Vesicle-mediated transporter (NCU01878) in Neurospora crassa

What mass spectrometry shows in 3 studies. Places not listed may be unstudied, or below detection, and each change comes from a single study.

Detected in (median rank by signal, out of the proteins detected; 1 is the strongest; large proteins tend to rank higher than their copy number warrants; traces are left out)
  mycelium  #720 of 3600 (1 study)
  cultured cells  #1600 of 3200 (2 studies, 1500 to 1700)
  conidia  #2300 of 3600 (1 study)